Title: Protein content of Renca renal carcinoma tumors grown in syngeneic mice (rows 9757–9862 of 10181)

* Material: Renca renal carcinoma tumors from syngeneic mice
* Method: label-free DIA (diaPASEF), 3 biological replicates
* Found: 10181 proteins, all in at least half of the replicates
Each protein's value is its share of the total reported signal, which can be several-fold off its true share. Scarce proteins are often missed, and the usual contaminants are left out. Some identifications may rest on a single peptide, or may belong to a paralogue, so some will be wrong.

{"Gene": "Acsbg1", "Accession": "Q99PU5", "Protein name": "Long-chain-fatty-acid--CoA ligase ACSBG1", "Amount (ppm)": 0.68, "Seen in": "2/3"}
{"Gene": "Prf1", "Accession": "P10820", "Protein name": "Perforin-1", "Amount (ppm)": 0.68, "Seen in": "3/3"}
{"Gene": "Fmo2", "Accession": "Q8K2I3", "Protein name": "Dimethylaniline monooxygenase [N-oxide-forming] 2", "Amount (ppm)": 0.67, "Seen in": "3/3"}
{"Gene": "Wbp1l", "Accession": "Q8BGW2", "Protein name": "WW domain binding protein 1-like", "Amount (ppm)": 0.67, "Seen in": "3/3"}
{"Gene": "Mecom", "Accession": "P14404", "Protein name": "Histone-lysine N-methyltransferase MECOM", "Amount (ppm)": 0.67, "Seen in": "2/3"}
{"Gene": "Slc27a6", "Accession": "E9Q9W4", "Protein name": "Long-chain fatty acid transport protein 6", "Amount (ppm)": 0.67, "Seen in": "3/3"}
{"Gene": "Phf11a", "Accession": "Q8BVM9", "Protein name": "PHD finger protein 11A", "Amount (ppm)": 0.67, "Seen in": "2/3"}
{"Gene": "Lect2", "Accession": "O88803", "Protein name": "Leukocyte cell-derived chemotaxin-2", "Amount (ppm)": 0.67, "Seen in": "3/3"}
{"Gene": "Lfng", "Accession": "O09010", "Protein name": "Beta-1,3-N-acetylglucosaminyltransferase lunatic fringe", "Amount (ppm)": 0.67, "Seen in": "3/3"}
{"Gene": "Nr1d1", "Accession": "Q3UV55", "Protein name": "Nuclear receptor subfamily 1 group D member 1", "Amount (ppm)": 0.67, "Seen in": "3/3"}
{"Gene": "Slamf7", "Accession": "Q8BHK6", "Protein name": "SLAM family member 7", "Amount (ppm)": 0.67, "Seen in": "3/3"}
{"Gene": "Zscan20", "Accession": "B2KFW1", "Protein name": "Zinc finger and SCAN domain-containing protein 20", "Amount (ppm)": 0.66, "Seen in": "3/3"}
{"Gene": "Mpdz", "Accession": "Q8VBX6", "Protein name": "Multiple PDZ domain protein", "Amount (ppm)": 0.66, "Seen in": "3/3"}
{"Gene": "Adam2", "Accession": "Q60718", "Protein name": "Disintegrin and metalloproteinase domain-containing protein 2", "Amount (ppm)": 0.66, "Seen in": "3/3"}
{"Gene": "Adamts15", "Accession": "P59384", "Protein name": "A disintegrin and metalloproteinase with thrombospondin motifs 15", "Amount (ppm)": 0.66, "Seen in": "2/3"}
{"Gene": "Mapk12", "Accession": "O08911", "Protein name": "Mitogen-activated protein kinase 12", "Amount (ppm)": 0.66, "Seen in": "2/3"}
{"Gene": "Fuz", "Accession": "Q3UYI6", "Protein name": "Protein fuzzy homolog", "Amount (ppm)": 0.66, "Seen in": "3/3"}
{"Gene": "Maml1", "Accession": "Q6T264", "Protein name": "Mastermind-like protein 1", "Amount (ppm)": 0.66, "Seen in": "3/3"}
{"Gene": "Trdn", "Accession": "E9Q9K5", "Protein name": "Triadin", "Amount (ppm)": 0.66, "Seen in": "2/3"}
{"Gene": "Nlrc4", "Accession": "Q3UP24", "Protein name": "NLR family CARD domain-containing protein 4", "Amount (ppm)": 0.66, "Seen in": "3/3"}
{"Gene": "Tyro3", "Accession": "P55144", "Protein name": "Tyrosine-protein kinase receptor TYRO3", "Amount (ppm)": 0.65, "Seen in": "3/3"}
{"Gene": "Enpp3", "Accession": "Q6DYE8", "Protein name": "Ectonucleotide pyrophosphatase/phosphodiesterase family member 3", "Amount (ppm)": 0.65, "Seen in": "3/3"}
{"Gene": "Foxm1", "Accession": "O08696", "Protein name": "Forkhead box protein M1", "Amount (ppm)": 0.65, "Seen in": "2/3"}
{"Gene": "Ficd", "Accession": "Q8BIX9", "Protein name": "Protein adenylyltransferase FICD", "Amount (ppm)": 0.65, "Seen in": "2/3"}
{"Gene": "Prdm15", "Accession": "E9Q8T2", "Protein name": "PR domain zinc finger protein 15", "Amount (ppm)": 0.65, "Seen in": "3/3"}
{"Gene": "Kctd2", "Accession": "Q8CEZ0", "Protein name": "BTB/POZ domain-containing protein KCTD2", "Amount (ppm)": 0.65, "Seen in": "3/3"}
{"Gene": "Patj", "Accession": "Q63ZW7", "Protein name": "InaD-like protein", "Amount (ppm)": 0.64, "Seen in": "3/3"}
{"Gene": "Vangl2", "Accession": "Q91ZD4", "Protein name": "Vang-like protein 2", "Amount (ppm)": 0.64, "Seen in": "3/3"}
{"Gene": "Lmbr1", "Accession": "Q9JIT0", "Protein name": "Limb region 1 protein", "Amount (ppm)": 0.64, "Seen in": "3/3"}
{"Gene": "Kif3c", "Accession": "O35066", "Protein name": "Kinesin-like protein KIF3C", "Amount (ppm)": 0.64, "Seen in": "3/3"}
{"Gene": "Tbc1d8", "Accession": "Q9Z1A9", "Protein name": "TBC1 domain family member 8", "Amount (ppm)": 0.64, "Seen in": "3/3"}
{"Gene": "Adam3", "Accession": "F8VQ03", "Protein name": "A disintegrin and metallopeptidase domain 3", "Amount (ppm)": 0.64, "Seen in": "2/3"}
{"Gene": "Atf4", "Accession": "Q06507", "Protein name": "Cyclic AMP-dependent transcription factor ATF-4", "Amount (ppm)": 0.64, "Seen in": "3/3"}
{"Gene": "Nol4l", "Accession": "Q6DIB4", "Protein name": "Nucleolar protein 4-like", "Amount (ppm)": 0.64, "Seen in": "2/3"}
{"Gene": "Q8K2W9", "Accession": "Q8K2W9", "Protein name": "Uncharacterized protein C14orf93 homolog", "Amount (ppm)": 0.64, "Seen in": "3/3"}
{"Gene": "Cd80", "Accession": "Q00609", "Protein name": "T-lymphocyte activation antigen CD80", "Amount (ppm)": 0.63, "Seen in": "2/3"}
{"Gene": "Fam53b", "Accession": "Q8BGR5", "Protein name": "Protein FAM53B", "Amount (ppm)": 0.63, "Seen in": "3/3"}
{"Gene": "Cnksr3", "Accession": "Q8BMA3", "Protein name": "Connector enhancer of kinase suppressor of ras 3", "Amount (ppm)": 0.63, "Seen in": "3/3"}
{"Gene": "Emcn", "Accession": "Q9R0H2", "Protein name": "Endomucin", "Amount (ppm)": 0.63, "Seen in": "3/3"}
{"Gene": "Mark4", "Accession": "Q8CIP4", "Protein name": "MAP/microtubule affinity-regulating kinase 4", "Amount (ppm)": 0.63, "Seen in": "2/3"}
{"Gene": "Sycp2l", "Accession": "A0A0M3U1B0", "Protein name": "Synaptonemal complex protein 2-like", "Amount (ppm)": 0.63, "Seen in": "2/3"}
{"Gene": "Gfra2", "Accession": "O08842", "Protein name": "GDNF family receptor alpha-2", "Amount (ppm)": 0.63, "Seen in": "2/3"}
{"Gene": "Card11", "Accession": "Q8CIS0", "Protein name": "Caspase recruitment domain-containing protein 11", "Amount (ppm)": 0.62, "Seen in": "2/3"}
{"Gene": "Snai1", "Accession": "Q02085", "Protein name": "Zinc finger protein SNAI1", "Amount (ppm)": 0.62, "Seen in": "3/3"}
{"Gene": "Ssc5d", "Accession": "Q8BV57", "Protein name": "Soluble scavenger receptor cysteine-rich domain-containing protein SSC5D", "Amount (ppm)": 0.62, "Seen in": "2/3"}
{"Gene": "Rad54l2", "Accession": "Q99NG0", "Protein name": "Helicase ARIP4", "Amount (ppm)": 0.62, "Seen in": "3/3"}
{"Gene": "Itga8", "Accession": "A2ARA8", "Protein name": "Integrin alpha-8", "Amount (ppm)": 0.62, "Seen in": "2/3"}
{"Gene": "Ptx3", "Accession": "P48759", "Protein name": "Pentraxin-related protein PTX3", "Amount (ppm)": 0.62, "Seen in": "2/3"}
{"Gene": "Ikzf3", "Accession": "O08900", "Protein name": "Zinc finger protein Aiolos", "Amount (ppm)": 0.62, "Seen in": "2/3"}
{"Gene": "Bdh1", "Accession": "Q80XN0", "Protein name": "D-beta-hydroxybutyrate dehydrogenase, mitochondrial", "Amount (ppm)": 0.61, "Seen in": "3/3"}
{"Gene": "Insig1", "Accession": "Q8BGI3", "Protein name": "Insulin-induced gene 1 protein", "Amount (ppm)": 0.61, "Seen in": "2/3"}
{"Gene": "Lalba", "Accession": "P29752", "Protein name": "Alpha-lactalbumin", "Amount (ppm)": 0.61, "Seen in": "2/3"}
{"Gene": "Ptpdc1", "Accession": "Q6NZK8", "Protein name": "Protein tyrosine phosphatase domain-containing protein 1", "Amount (ppm)": 0.61, "Seen in": "2/3"}
{"Gene": "Prkcg", "Accession": "P63318", "Protein name": "Protein kinase C gamma type", "Amount (ppm)": 0.61, "Seen in": "2/3"}
{"Gene": "Atxn7", "Accession": "Q8R4I1", "Protein name": "Ataxin-7", "Amount (ppm)": 0.61, "Seen in": "3/3"}
{"Gene": "Kmt2c", "Accession": "Q8BRH4", "Protein name": "Histone-lysine N-methyltransferase 2C", "Amount (ppm)": 0.6, "Seen in": "3/3"}
{"Gene": "Ctnna3", "Accession": "Q65CL1", "Protein name": "Catenin alpha-3", "Amount (ppm)": 0.6, "Seen in": "2/3"}
{"Gene": "Tyrobp", "Accession": "O54885", "Protein name": "TYRO protein tyrosine kinase-binding protein", "Amount (ppm)": 0.6, "Seen in": "3/3"}
{"Gene": "Matk", "Accession": "P41242", "Protein name": "Megakaryocyte-associated tyrosine-protein kinase", "Amount (ppm)": 0.6, "Seen in": "3/3"}
{"Gene": "Stoml1", "Accession": "Q8CI66", "Protein name": "Stomatin-like protein 1", "Amount (ppm)": 0.6, "Seen in": "3/3"}
{"Gene": "Nrif1", "Accession": "Q923B3", "Protein name": "Neurotrophin receptor-interacting factor 1", "Amount (ppm)": 0.59, "Seen in": "3/3"}
{"Gene": "Rapsn", "Accession": "P12672", "Protein name": "43 kDa receptor-associated protein of the synapse", "Amount (ppm)": 0.59, "Seen in": "3/3"}
{"Gene": "Cby1", "Accession": "Q9D1C2", "Protein name": "Protein chibby homolog 1", "Amount (ppm)": 0.59, "Seen in": "3/3"}
{"Gene": "Arhgap19", "Accession": "Q8BRH3", "Protein name": "Rho GTPase-activating protein 19", "Amount (ppm)": 0.59, "Seen in": "3/3"}
{"Gene": "P2rx6", "Accession": "O54803", "Protein name": "P2X purinoceptor 6", "Amount (ppm)": 0.59, "Seen in": "3/3"}
{"Gene": "Megf8", "Accession": "P60882", "Protein name": "Multiple epidermal growth factor-like domains protein 8", "Amount (ppm)": 0.59, "Seen in": "3/3"}
{"Gene": "P04940", "Accession": "P04940", "Protein name": "Ig kappa chain V-VI region NQ2-17.4.1", "Amount (ppm)": 0.59, "Seen in": "3/3"}
{"Gene": "Ptprt", "Accession": "Q99M80", "Protein name": "Receptor-type tyrosine-protein phosphatase T", "Amount (ppm)": 0.59, "Seen in": "2/3"}
{"Gene": "Zfp3", "Accession": "Q8BLB0", "Protein name": "Zinc finger protein 3", "Amount (ppm)": 0.59, "Seen in": "3/3"}
{"Gene": "Irf7", "Accession": "P70434", "Protein name": "Interferon regulatory factor 7", "Amount (ppm)": 0.58, "Seen in": "3/3"}
{"Gene": "Tnrc6c", "Accession": "Q3UHC0", "Protein name": "Trinucleotide repeat-containing gene 6C protein", "Amount (ppm)": 0.58, "Seen in": "3/3"}
{"Gene": "Ucp2", "Accession": "P70406", "Protein name": "Dicarboxylate carrier UCP2", "Amount (ppm)": 0.58, "Seen in": "3/3"}
{"Gene": "St3gal3", "Accession": "P97325", "Protein name": "CMP-N-acetylneuraminate-beta-1,4-galactoside alpha-2,3-sialyltransferase", "Amount (ppm)": 0.58, "Seen in": "2/3"}
{"Gene": "Iffo2", "Accession": "Q8R2V2", "Protein name": "Intermediate filament family orphan 2", "Amount (ppm)": 0.58, "Seen in": "3/3"}
{"Gene": "Rmi1", "Accession": "Q9D4G9", "Protein name": "RecQ-mediated genome instability protein 1", "Amount (ppm)": 0.58, "Seen in": "3/3"}
{"Gene": "Pigr", "Accession": "O70570", "Protein name": "Polymeric immunoglobulin receptor", "Amount (ppm)": 0.58, "Seen in": "3/3"}
{"Gene": "Rsad1", "Accession": "Q5SUV1", "Protein name": "Radical S-adenosyl methionine domain-containing protein 1, mitochondrial", "Amount (ppm)": 0.58, "Seen in": "3/3"}
{"Gene": "Cntrob", "Accession": "Q8CB62", "Protein name": "Centrobin", "Amount (ppm)": 0.57, "Seen in": "3/3"}
{"Gene": "Robo4", "Accession": "Q8C310", "Protein name": "Roundabout homolog 4", "Amount (ppm)": 0.57, "Seen in": "3/3"}
{"Gene": "Frem1", "Accession": "Q684R7", "Protein name": "FRAS1-related extracellular matrix protein 1", "Amount (ppm)": 0.57, "Seen in": "2/3"}
{"Gene": "Higd2a", "Accession": "Q9CQJ1", "Protein name": "HIG1 domain family member 2A", "Amount (ppm)": 0.57, "Seen in": "3/3"}
{"Gene": "Nectin3", "Accession": "Q9JLB9", "Protein name": "Nectin-3", "Amount (ppm)": 0.57, "Seen in": "2/3"}
{"Gene": "Znf710", "Accession": "Q3U288", "Protein name": "Zinc finger protein 710", "Amount (ppm)": 0.57, "Seen in": "3/3"}
{"Gene": "Insyn2a", "Accession": "Q3USH1", "Protein name": "Inhibitory synaptic factor 2A", "Amount (ppm)": 0.57, "Seen in": "3/3"}
{"Gene": "Fst", "Accession": "P47931", "Protein name": "Follistatin", "Amount (ppm)": 0.57, "Seen in": "3/3"}
{"Gene": "Amotl1", "Accession": "Q9D4H4", "Protein name": "Angiomotin-like protein 1", "Amount (ppm)": 0.57, "Seen in": "3/3"}
{"Gene": "Kdm8", "Accession": "Q9CXT6", "Protein name": "Bifunctional peptidase and arginyl-hydroxylase JMJD5", "Amount (ppm)": 0.57, "Seen in": "2/3"}
{"Gene": "Afp", "Accession": "P02772", "Protein name": "Alpha-fetoprotein", "Amount (ppm)": 0.57, "Seen in": "3/3"}
{"Gene": "Arhgap11a", "Accession": "Q80Y19", "Protein name": "Rho GTPase-activating protein 11A", "Amount (ppm)": 0.57, "Seen in": "3/3"}
{"Gene": "Acvr2a", "Accession": "P27038", "Protein name": "Activin receptor type-2A", "Amount (ppm)": 0.56, "Seen in": "2/3"}
{"Gene": "Rad54b", "Accession": "Q6PFE3", "Protein name": "DNA repair and recombination protein RAD54B", "Amount (ppm)": 0.56, "Seen in": "3/3"}
{"Gene": "Soat2", "Accession": "O88908", "Protein name": "Sterol O-acyltransferase 2", "Amount (ppm)": 0.56, "Seen in": "3/3"}
{"Gene": "Znf316", "Accession": "Q6PGE4", "Protein name": "Zinc finger protein 316", "Amount (ppm)": 0.56, "Seen in": "3/3"}
{"Gene": "Tmem267", "Accession": "Q8VDR5", "Protein name": "Transmembrane protein 267", "Amount (ppm)": 0.56, "Seen in": "3/3"}
{"Gene": "Stk35", "Accession": "Q80ZW0", "Protein name": "Serine/threonine-protein kinase 35", "Amount (ppm)": 0.56, "Seen in": "3/3"}
{"Gene": "Znf428", "Accession": "Q8C1M2", "Protein name": "Zinc finger protein 428", "Amount (ppm)": 0.56, "Seen in": "3/3"}
{"Gene": "Katnip", "Accession": "Q8C753", "Protein name": "Katanin-interacting protein", "Amount (ppm)": 0.56, "Seen in": "3/3"}
{"Gene": "Cer1", "Accession": "O55233", "Protein name": "Cerberus", "Amount (ppm)": 0.55, "Seen in": "3/3"}
{"Gene": "Stat4", "Accession": "P42228", "Protein name": "Signal transducer and activator of transcription 4", "Amount (ppm)": 0.55, "Seen in": "2/3"}
{"Gene": "Cenpw", "Accession": "Q3URR0", "Protein name": "Centromere protein W", "Amount (ppm)": 0.55, "Seen in": "3/3"}
{"Gene": "Adipor2", "Accession": "Q8BQS5", "Protein name": "Adiponectin receptor protein 2", "Amount (ppm)": 0.55, "Seen in": "2/3"}
{"Gene": "Laptm5", "Accession": "Q61168", "Protein name": "Lysosomal-associated transmembrane protein 5", "Amount (ppm)": 0.55, "Seen in": "2/3"}
{"Gene": "Epha5", "Accession": "Q60629", "Protein name": "Ephrin type-A receptor 5", "Amount (ppm)": 0.55, "Seen in": "2/3"}
{"Gene": "Kif1a", "Accession": "P33173", "Protein name": "Kinesin-like protein KIF1A", "Amount (ppm)": 0.54, "Seen in": "3/3"}
{"Gene": "Pdlim3", "Accession": "O70209", "Protein name": "PDZ and LIM domain protein 3", "Amount (ppm)": 0.54, "Seen in": "2/3"}
{"Gene": "Kmt5b", "Accession": "Q3U8K7", "Protein name": "Histone-lysine N-methyltransferase KMT5B", "Amount (ppm)": 0.54, "Seen in": "3/3"}